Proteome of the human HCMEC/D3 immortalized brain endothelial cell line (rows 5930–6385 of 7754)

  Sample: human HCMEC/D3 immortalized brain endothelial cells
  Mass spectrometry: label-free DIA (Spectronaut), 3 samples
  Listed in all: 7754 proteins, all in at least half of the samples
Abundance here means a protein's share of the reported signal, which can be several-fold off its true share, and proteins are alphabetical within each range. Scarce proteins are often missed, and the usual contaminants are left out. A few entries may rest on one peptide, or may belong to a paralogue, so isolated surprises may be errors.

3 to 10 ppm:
  ABHD5, 1-acylglycerol-3-phosphate O-acyltransferase ABHD5
  ABL2, Tyrosine-protein kinase ABL2
  ABRAXAS1, BRCA1-A complex subunit Abraxas 1
  ACAD11, Acyl-CoA dehydrogenase family member 11
  ACAD8, Isobutyryl-CoA dehydrogenase, mitochondrial
  ACTR6, Actin-related protein 6
  ACYP2, Acylphosphatase-2
  ADARB2, Double-stranded RNA-specific editase B2
  ADD3, Gamma-adducin
  ADGRL2, Adhesion G protein-coupled receptor L2
  AGPAT4, 1-acyl-sn-glycerol-3-phosphate acyltransferase delta
  AHDC1, Transcription factor Gibbin
  AHR, Aryl hydrocarbon receptor
  AK4, Adenylate kinase 4, mitochondrial
  ALDH1A1, Aldehyde dehydrogenase 1A1
  ALG14, UDP-N-acetylglucosamine transferase subunit ALG14
  ALKBH1, Nucleic acid dioxygenase ALKBH1
  ALKBH3, Alpha-ketoglutarate-dependent dioxygenase alkB homolog 3
  ALS2, Alsin
  ANAPC2, Anaphase-promoting complex subunit 2
  ANKRD16, Ankyrin repeat domain-containing protein 16
  ANTXR2, Anthrax toxin receptor 2
  AP1AR, AP-1 complex-associated regulatory protein
  APBA1, Amyloid-beta A4 precursor protein-binding family A member 1
  APLF, Aprataxin and PNK-like factor
  APPBP2, Amyloid protein-binding protein 2
  ARHGAP21, Rho GTPase-activating protein 21
  ARHGAP23, Rho GTPase-activating protein 23
  ARHGAP25, Rho GTPase-activating protein 25
  ARHGAP31, Rho GTPase-activating protein 31
  ARHGEF15, Rho guanine nucleotide exchange factor 15
  ARHGEF6, Rho guanine nucleotide exchange factor 6
  ARMC10, Armadillo repeat-containing protein 10
  ARMCX1, Armadillo repeat-containing X-linked protein 1
  ARSB, Arylsulfatase B
  ARV1, Protein ARV1
  ATG2B, Autophagy-related protein 2 homolog B
  ATN1, Atrophin-1
  ATP11A, Phospholipid-transporting ATPase IH
  ATR, Serine/threonine-protein kinase ATR
  ATXN3, Ataxin-3
  AURKA, Aurora kinase A
  BAIAP2L1, BAR/IMD domain-containing adapter protein 2-like 1
  BLOC1S3, Biogenesis of lysosome-related organelles complex 1 subunit 3
  BLTP1, Bridge-like lipid transfer protein family member 1
  BLZF1, Golgin-45
  BNIP2, BCL2/adenovirus E1B 19 kDa protein-interacting protein 2
  BNIP3L, BCL2/adenovirus E1B 19 kDa protein-interacting protein 3-like
  C1GALT1C1, C1GALT1-specific chaperone 1
  C1orf115, Required for drug-induced death protein 1
  C1orf50, Uncharacterized protein C1orf50
  C2CD2, C2 domain-containing protein 2
  C2orf76, UPF0538 protein C2orf76
  CA4, Carbonic anhydrase 4
  CASP8AP2, CASP8-associated protein 2
  CCDC102A, Coiled-coil domain-containing protein 102A
  CCDC71L, Coiled-coil domain-containing protein 71L
  CCDC82, Coiled-coil domain-containing protein 82
  CCNL1, Cyclin-L1
  CCNT1, Cyclin-T1
  CCNT2, Cyclin-T2
  CCNYL1, Cyclin-Y-like protein 1
  CD276, CD276 antigen
  CDC7, Cell division cycle 7-related protein kinase
  CDKN1A, Cyclin-dependent kinase inhibitor 1
  CELF2, CUGBP Elav-like family member 2
  CENPC, Centromere protein C
  CENPQ, Centromere protein Q
  CENPT, Centromere protein T
  CEP170B, Centrosomal protein of 170 kDa protein B
  CEP350, Centrosome-associated protein 350
  CEP68, Centrosomal protein of 68 kDa
  CEP83, Centrosomal protein of 83 kDa
  CGNL1, Cingulin-like protein 1
  CHCHD6, MICOS complex subunit MIC25
  CHN1, N-chimaerin
  CHPF2, Chondroitin sulfate glucuronyltransferase
  CKB, Creatine kinase B-type
  CLASRP, CLK4-associating serine/arginine rich protein
  CLSTN3, Calsyntenin-3
  CLU, Clusterin
  COL18A1, Collagen alpha-1(XVIII) chain
  COL6A3, Collagen alpha-3(VI) chain
  COL8A1, Collagen alpha-1(VIII) chain
  COLEC12, Collectin-12
  COQ6, Ubiquinone biosynthesis monooxygenase COQ6, mitochondrial
  COX11, Cytochrome c oxidase assembly protein COX11, mitochondrial
  CPTP, Ceramide-1-phosphate transfer protein
  CROT, Peroxisomal carnitine O-octanoyltransferase
  CRYBG3, Very large A-kinase anchor protein
  CTDNEP1, CTD nuclear envelope phosphatase 1
  CTU1, Cytoplasmic tRNA 2-thiolation protein 1
  CXADR, Coxsackievirus and adenovirus receptor
  CYB561A3, Lysosomal membrane ascorbate-dependent ferrireductase CYB561A3
  CYBC1, Cytochrome b-245 chaperone 1
  CYP2S1, Cytochrome P450 2S1
  CYTH3, Cytohesin-3
  DCAF1, DDB1- and CUL4-associated factor 1
  DCAF5, DDB1- and CUL4-associated factor 5
  DCHS1, Protocadherin-16
  DCP1B, mRNA-decapping enzyme 1B
  DCXR, L-xylulose reductase
  DDB2, DNA damage-binding protein 2
  DDHD1, Phospholipase DDHD1
  DDX31, ATP-dependent DNA helicase DDX31
  DHRS7B, Dehydrogenase/reductase SDR family member 7B
  DHRSX, Polyprenol dehydrogenase
  DHTKD1, 2-oxoadipate dehydrogenase complex component E1
  DHX35, Probable ATP-dependent RNA helicase DHX35
  DIPK2A, Divergent protein kinase domain 2A
  DMAC2L, ATP synthase subunit s, mitochondrial
  DNASE1L1, Deoxyribonuclease-1-like 1
  DNMT3A, DNA (cytosine-5)-methyltransferase 3A
  DOCK6, Dedicator of cytokinesis protein 6
  DPAGT1, UDP-N-acetylglucosamine--dolichyl-phosphate N-acetylglucosaminephosphotransferase
  DPYD, Dihydropyrimidine dehydrogenase [NADP(+)]
  DRAM2, DNA damage-regulated autophagy modulator protein 2
  DVL1/DVL1P1, Segment polarity protein dishevelled homolog DVL-1
  DVL3, Segment polarity protein dishevelled homolog DVL-3
  ECSCR, Endothelial cell-specific chemotaxis regulator
  ELP4, Elongator complex protein 4
  ELP6, Elongator complex protein 6
  ENGASE, Cytosolic endo-beta-N-acetylglucosaminidase
  EP400, E1A-binding protein p400
  ERCC1, DNA excision repair protein ERCC-1
  ERCC5, DNA excision repair protein ERCC-5
  ERGIC2, Endoplasmic reticulum-Golgi intermediate compartment protein 2
  ESS2, Splicing factor ESS-2 homolog
  ETNK1, Ethanolamine kinase 1
  EVI5L, EVI5-like protein
  F8A1, 40-kDa huntingtin-associated protein
  FABP3, Fatty acid-binding protein, heart
  FAM111B, Serine protease FAM111B
  FAM118A, Protein FAM118A
  FAM174A, Membrane protein FAM174A
  FAM219A, Protein FAM219A
  FAM3A, Protein FAM3A
  FAM76A, Protein FAM76A
  FANCD2, Fanconi anemia group D2 protein
  FARS2, Phenylalanine--tRNA ligase, mitochondrial
  FAS, Tumor necrosis factor receptor superfamily member 6
  FBN2, Fibrillin-2
  FBXO38, F-box only protein 38
  FBXO45, F-box/SPRY domain-containing protein 1
  FKBP7, Peptidyl-prolyl cis-trans isomerase FKBP7
  FLI1, Friend leukemia integration 1 transcription factor
  FMC1, Protein FMC1 homolog
  FOXP1, Forkhead box protein P1
  FOXP4, Forkhead box protein P4
  FRMD8, FERM domain-containing protein 8
  FSD1, Fibronectin type III and SPRY domain-containing protein 1
  FUT11, GDP-fucose protein O-fucosyltransferase 4
  FZD2, Frizzled-2
  GAS2L3, GAS2-like protein 3
  GASK1B, Golgi-associated kinase 1B
  GBP2, Guanylate-binding protein 2
  GDF15, Growth/differentiation factor 15
  GDPD1, Lysophospholipase D GDPD1
  GFER, FAD-linked sulfhydryl oxidase ALR
  GFM2, Ribosome-releasing factor 2, mitochondrial
  GFPT2, Glutamine--fructose-6-phosphate aminotransferase [isomerizing] 2
  GIMAP1, GTPase IMAP family member 1
  GIMAP4, GTPase IMAP family member 4
  GIMAP7, GTPase IMAP family member 7
  GIMAP8, GTPase IMAP family member 8
  GMFG, Glia maturation factor gamma
  GPAT3, Glycerol-3-phosphate acyltransferase 3
  GPATCH1, G patch domain-containing protein 1
  GPN3, GPN-loop GTPase 3
  GPX7, Glutathione peroxidase 7
  GSTM3, Glutathione S-transferase Mu 3
  GTF2H1, General transcription factor IIH subunit 1
  GTF3C6, General transcription factor 3C polypeptide 6
  HAUS3, HAUS augmin-like complex subunit 3
  HDAC6, Protein deacetylase HDAC6
  HEATR5A, HEAT repeat-containing protein 5A
  HELZ, Probable helicase with zinc finger domain
  HIRA, Protein HIRA
  HLCS, Biotin--protein ligase
  HPS3, BLOC-2 complex member HPS3
  HPS6, BLOC-2 complex member HPS6
  HUS1, Checkpoint protein HUS1
  ID3, DNA-binding protein inhibitor ID-3
  IFIH1, Interferon-induced helicase C domain-containing protein 1
  IFT74, Intraflagellar transport protein 74 homolog
  IGF1R, Insulin-like growth factor 1 receptor
  IMPACT, Protein IMPACT
  ING2, Inhibitor of growth protein 2
  INPP4A, Inositol polyphosphate-4-phosphatase type I A
  IPO13, Importin-13
  ISCA1, Iron-sulfur cluster assembly 1 homolog, mitochondrial
  ISG20L2, Interferon-stimulated 20 kDa exonuclease-like 2
  ITGB3, Integrin beta-3
  KANSL2, KAT8 regulatory NSL complex subunit 2
  KEL, Kell blood group glycoprotein
  KIAA1191, Putative monooxygenase p33MONOX
  KIF16B, Kinesin-like protein KIF16B
  KLHDC3, Kelch domain-containing protein 3
  KLHL13, Kelch-like protein 13
  LARP1B, La-related protein 1B
  LIMS3/LIMS4, LIM and senescent cell antigen-like-containing domain protein 3
  LMBRD2, G-protein coupled receptor-associated protein LMBRD2
  LPAR1, Lysophosphatidic acid receptor 1
  LPCAT2, Lysophosphatidylcholine acyltransferase 2
  LPGAT1, Acyl-CoA:lysophosphatidylglycerol acyltransferase 1
  LRCH2, Leucine-rich repeat and calponin homology domain-containing protein 2
  LRCH4, Leucine-rich repeat and calponin homology domain-containing protein 4
  LRIF1, Ligand-dependent nuclear receptor-interacting factor 1
  LRRC42, Leucine-rich repeat-containing protein 42
  LRRC8D, Volume-regulated anion channel subunit LRRC8D
  LSM5, U6 snRNA-associated Sm-like protein LSm5
  LYN, Tyrosine-protein kinase Lyn
  LYRM1, LYR motif-containing protein 1
  LYVE1, Lymphatic vessel endothelial hyaluronic acid receptor 1
  MANEA, Glycoprotein endo-alpha-1,2-mannosidase
  MAP3K3, Mitogen-activated protein kinase kinase kinase 3
  MAP4K2, Mitogen-activated protein kinase kinase kinase kinase 2
  MAPK8, Mitogen-activated protein kinase 8
  MAZ, Myc-associated zinc finger protein
  MBOAT2, Membrane-bound glycerophospholipid O-acyltransferase 2
  MDK, Midkine
  ME3, NADP-dependent malic enzyme, mitochondrial
  MED19, Mediator of RNA polymerase II transcription subunit 19
  MED8, Mediator of RNA polymerase II transcription subunit 8
  MED9, Mediator of RNA polymerase II transcription subunit 9
  MELTF, Melanotransferrin
  METTL17, Ribosome assembly protein METTL17, mitochondrial
  MEX3D, RNA-binding protein MEX3D
  MGRN1, E3 ubiquitin-protein ligase MGRN1
  MICU1, Calcium uptake protein 1, mitochondrial
  MID1, E3 ubiquitin-protein ligase Midline-1
  MITD1, MIT domain-containing protein 1
  MKLN1, Muskelin
  MLST8, Target of rapamycin complex subunit LST8
  MMRN2, Multimerin-2
  MOCS3, Adenylyltransferase and sulfurtransferase MOCS3
  MORC2, ATPase MORC2
  MRC1, Macrophage mannose receptor 1
  MT-ND5, NADH-ubiquinone oxidoreductase chain 5
  MTERF4, Transcription termination factor 4, mitochondrial
  MTHFS, 5-formyltetrahydrofolate cyclo-ligase
  MTSS2, Protein MTSS 2
  MX2, Interferon-induced GTP-binding protein Mx2
  MYCBP2, E3 ubiquitin-protein ligase MYCBP2
  NAV2, Neuron navigator 2
  NCAPD3, Condensin-2 complex subunit D3
  NDUFB7, NADH dehydrogenase [ubiquinone] 1 beta subcomplex subunit 7
  NFKBIB, NF-kappa-B inhibitor beta
  NFX1, Transcriptional repressor NF-X1
  NHSL1, NHS-like protein 1
  NIPA1, Magnesium transporter NIPA1
  NKAPD1, Uncharacterized protein NKAPD1
  NKIRAS2, NF-kappa-B inhibitor-interacting Ras-like protein 2
  NOVA2, RNA-binding protein Nova-2
  NPRL3, GATOR1 complex protein NPRL3
  NR2C2AP, Nuclear receptor 2C2-associated protein
  NRDE2, Nuclear exosome regulator NRDE2
  NSD1, Histone-lysine N-methyltransferase, H3 lysine-36 specific
  NSD3, Histone-lysine N-methyltransferase NSD3
  NSMAF, Protein FAN
  NSMCE2, E3 SUMO-protein ligase NSE2
  NSMCE4A, Non-structural maintenance of chromosomes element 4 homolog A
  NT5DC3, 5'-nucleotidase domain-containing protein 3
  NUB1, NEDD8 ultimate buster 1
  ODR4, Protein odr-4 homolog
  OGFRL1, Opioid growth factor receptor-like protein 1
  P3H3, Prolyl 3-hydroxylase 3
  PCBD2, Pterin-4-alpha-carbinolamine dehydratase 2
  PCYOX1L, Prenylcysteine oxidase 1-like
  PDRG1, p53 and DNA damage-regulated protein 1
  PDZD8, PDZ domain-containing protein 8
  PEDS1, Plasmanylethanolamine desaturase 1
  PGS1, CDP-diacylglycerol--glycerol-3-phosphate 3-phosphatidyltransferase, mitochondrial
  PHKA1, Phosphorylase b kinase regulatory subunit alpha, skeletal muscle isoform
  PI4K2B, Phosphatidylinositol 4-kinase type 2-beta
  PIBF1, Progesterone-induced-blocking factor 1
  PIEZO1, Piezo-type mechanosensitive ion channel component 1
  PIK3R2, Phosphatidylinositol 3-kinase regulatory subunit beta
  PKD2, Polycystin-2
  PLAAT3, Phospholipase A and acyltransferase 3
  PLCH1, 1-phosphatidylinositol 4,5-bisphosphate phosphodiesterase eta-1
  PLD1, Phospholipase D1
  PLEKHM2, Pleckstrin homology domain-containing family M member 2
  PLEKHO1, Pleckstrin homology domain-containing family O member 1
  PLIN2, Perilipin-2
  PLVAP, Plasmalemma vesicle-associated protein
  PLXND1, Plexin-D1
  PMS1, PMS1 protein homolog 1
  PNPLA8, Calcium-independent phospholipase A2-gamma
  POFUT2, GDP-fucose protein O-fucosyltransferase 2
  POGK, Pogo transposable element with KRAB domain
  POLR3D, DNA-directed RNA polymerase III subunit RPC4
  POLR3G, DNA-directed RNA polymerase III subunit RPC7
  POMGNT1, Protein O-linked-mannose beta-1,2-N-acetylglucosaminyltransferase 1
  POU2F2, POU domain, class 2, transcription factor 2
  PPCDC, Phosphopantothenoylcysteine decarboxylase
  PPFIA2, Liprin-alpha-2
  PPP2R5B, Serine/threonine-protein phosphatase 2A 56 kDa regulatory subunit beta isoform
  PREPL, Prolyl endopeptidase-like
  PRMT9, Protein arginine N-methyltransferase 9
  PRND, Prion-like protein doppel
  PRR12, Proline-rich protein 12
  PRXL2B, Prostamide/prostaglandin F synthase
  PTGR3, Prostaglandin reductase 3
  PTPRK, Receptor-type tyrosine-protein phosphatase kappa
  PUS3, tRNA pseudouridine(38/39) synthase
  PXMP4, Peroxisomal membrane protein 4
  QRSL1, Glutamyl-tRNA(Gln) amidotransferase subunit A, mitochondrial
  QSOX1, Sulfhydryl oxidase 1
  RAB24, Ras-related protein Rab-24
  RAB28, Ras-related protein Rab-28
  RAB4B, Ras-related protein Rab-4B
  RABL2A/RABL2B, Rab-like protein 2A
  RAF1, RAF proto-oncogene serine/threonine-protein kinase
  RANGRF, Ran guanine nucleotide release factor
  RASA2, Ras GTPase-activating protein 2
  RBL2, Retinoblastoma-like protein 2
  RBM23, Probable RNA-binding protein 23
  RCE1, CAAX prenyl protease 2
  RCOR1, REST corepressor 1
  RFLNB, Refilin-B
  RFWD3, E3 ubiquitin-protein ligase RFWD3
  RHBDD3, Rhomboid domain-containing protein 3
  RLIG1, RNA ligase 1
  RNASEH1, Ribonuclease H1
  RND3, Rho-related GTP-binding protein RhoE
  RNF138, E3 ubiquitin-protein ligase RNF138
  RP9, Retinitis pigmentosa 9 protein
  RPGR, X-linked retinitis pigmentosa GTPase regulator
  RPS6KB2, Ribosomal protein S6 kinase beta-2
  RREB1, Ras-responsive element-binding protein 1
  RRN3, RNA polymerase I-specific transcription initiation factor RRN3
  SAMD9, Sterile alpha motif domain-containing protein 9
  SCFD2, Sec1 family domain-containing protein 2
  SDHC, Succinate dehydrogenase cytochrome b560 subunit, mitochondrial
  SERINC5, Serine incorporator 5
  SETX, Probable helicase senataxin
  SFXN5, Sideroflexin-5
  SGF29, SAGA-associated factor 29
  SGO2, Shugoshin 2
  SIPA1L3, Signal-induced proliferation-associated 1-like protein 3
  SIRT1, NAD-dependent protein deacetylase sirtuin-1
  SIRT2, NAD-dependent protein deacetylase sirtuin-2
  SLC25A19, Mitochondrial thiamine pyrophosphate carrier
  SLC30A5, Proton-coupled zinc antiporter SLC30A5
  SLC37A3, Sugar phosphate exchanger 3
  SLC39A3, Zinc transporter ZIP3
  SLC44A4, Choline transporter-like protein 4
  SLC7A11, Cystine/glutamate transporter
  SLC7A6OS, Probable RNA polymerase II nuclear localization protein SLC7A6OS
  SMAD1, Mothers against decapentaplegic homolog 1
  SMCR8, Guanine nucleotide exchange protein SMCR8
  SMG5, Nonsense-mediated mRNA decay factor SMG5
  SMG6, Telomerase-binding protein EST1A
  SMOC1, SPARC-related modular calcium-binding protein 1
  SMYD2, N-lysine methyltransferase SMYD2
  SMYD3, Histone-lysine N-methyltransferase SMYD3
  SNX14, Sorting nexin-14
  SOCS2, Suppressor of cytokine signaling 2
  SP1, Transcription factor Sp1
  SP110, Sp110 nuclear body protein
  SPG7, Mitochondrial inner membrane m-AAA protease component paraplegin
  SPHK1, Sphingosine kinase 1
  SPIRE1, Protein spire homolog 1
  SREBF2, Sterol regulatory element-binding protein 2
  SRSF8, Serine/arginine-rich splicing factor 8
  SSBP2, Single-stranded DNA-binding protein 2
  ST3GAL2, CMP-N-acetylneuraminate-beta-galactosamide-alpha-2,3-sialyltransferase 2
  ST3GAL4, CMP-N-acetylneuraminate-beta-galactosamide-alpha-2,3-sialyltransferase 4
  ST6GALNAC3, Alpha-N-acetylgalactosaminide alpha-2,6-sialyltransferase 3
  STEAP2, Metalloreductase STEAP2
  SUOX, Sulfite oxidase, mitochondrial
  SUPT20H, Transcription factor SPT20 homolog
  SYVN1, E3 ubiquitin-protein ligase synoviolin
  TADA3, Transcriptional adapter 3
  TANK, TRAF family member-associated NF-kappa-B activator
  TAP2, Antigen peptide transporter 2
  TBC1D17, TBC1 domain family member 17
  TBC1D22A, TBC1 domain family member 22A
  TBP, TATA-box-binding protein
  TCEAL9, Transcription elongation factor A protein-like 9
  TCN2, Transcobalamin-2
  TDRD3, Tudor domain-containing protein 3
  TDRKH, Tudor and KH domain-containing protein
  TGFBR1, TGF-beta receptor type-1
  THAP12, 52 kDa repressor of the inhibitor of the protein kinase
  TIMP1, Metalloproteinase inhibitor 1
  TM2D3, TM2 domain-containing protein 3
  TMEM128, Transmembrane protein 128
  TMEM154, Transmembrane protein 154
  TMEM243, Transmembrane protein 243
  TMEM41A, Transmembrane protein 41A
  TMEM63A, Mechanosensitive cation channel TMEM63A
  TMEM70, Transmembrane protein 70, mitochondrial
  TNFAIP8L1, Tumor necrosis factor alpha-induced protein 8-like protein 1
  TNFRSF10D, Tumor necrosis factor receptor superfamily member 10D
  TNFRSF1A, Tumor necrosis factor receptor superfamily member 1A
  TNRC6C, Trinucleotide repeat-containing gene 6C protein
  TOP3A, DNA topoisomerase 3-alpha
  TOPBP1, DNA topoisomerase 2-binding protein 1
  TOPORS, E3 ubiquitin-protein ligase Topors
  TOX2, TOX high mobility group box family member 2
  TP53BP2, Apoptosis-stimulating of p53 protein 2
  TPCN1, Two pore channel protein 1
  TPST1, Protein-tyrosine sulfotransferase 1
  TRAFD1, TRAF-type zinc finger domain-containing protein 1
  TRAV12-3, T cell receptor alpha variable 12-3
  TREX1, Three-prime repair exonuclease 1
  TRIM4, E3 ubiquitin-protein ligase TRIM4
  TRIM5, Tripartite motif-containing protein 5
  TRIM65, E3 ubiquitin-protein ligase TRIM65
  TRIT1, tRNA dimethylallyltransferase
  TRPC4AP, Short transient receptor potential channel 4-associated protein
  TSPAN15, Tetraspanin-15
  TSR2, Pre-rRNA-processing protein TSR2 homolog
  TTF2, Transcription termination factor 2
  TUT1, Speckle targeted PIP5K1A-regulated poly(A) polymerase
  TXNL4B, Thioredoxin-like protein 4B
  TYW5, tRNA wybutosine-synthesizing protein 5
  UBAC1, Ubiquitin-associated domain-containing protein 1
  UBE2J2, Ubiquitin-conjugating enzyme E2 J2
  UMAD1, UBAP1-MVB12-associated (UMA)-domain containing protein 1
  UNC13B, Protein unc-13 homolog B
  UQCC1, Ubiquinol-cytochrome c reductase complex assembly factor 1
  URGCP, Up-regulator of cell proliferation
  USP22, Ubiquitin carboxyl-terminal hydrolase 22
  USP40, Ubiquitin carboxyl-terminal hydrolase 40
  UXS1, UDP-glucuronic acid decarboxylase 1
  UXT, Protein UXT
  VPS37B, Vacuolar protein sorting-associated protein 37B
  WASF3, Actin-binding protein WASF3
  WASHC2C, WASH complex subunit 2C
  WDFY3, WD repeat and FYVE domain-containing protein 3
  WDR41, WD repeat-containing protein 41
  WDR83, WD repeat domain-containing protein 83
  WDSUB1, WD repeat, SAM and U-box domain-containing protein 1
  WIPI1, WD repeat domain phosphoinositide-interacting protein 1
  WNK3, Serine/threonine-protein kinase WNK3
  WNK4, Serine/threonine-protein kinase WNK4
  YBEY, Endoribonuclease YbeY
  ZBTB8OS, Protein archease
  ZEB2, Zinc finger E-box-binding homeobox 2
  ZFAND2B, AN1-type zinc finger protein 2B
  ZFP36L2, mRNA decay activator protein ZFP36L2
  ZFY/ZFX, Zinc finger Y-chromosomal protein
  ZMYM2, Zinc finger MYM-type protein 2
  ZNF280C, Zinc finger protein 280C
  ZNF318, Zinc finger protein 318
  ZNF330, Zinc finger protein 330
  ZNF451, E3 SUMO-protein ligase ZNF451
  ZNF503, Zinc finger protein 503
  ZNF512B, Zinc finger protein 512B
  ZNF813, Zinc finger protein 813
  ZNFX1, NFX1-type zinc finger-containing protein 1
  ZNG1B/ZNG1A, Zinc-regulated GTPase metalloprotein activator 1B
  ZZZ3, ZZ-type zinc finger-containing protein 3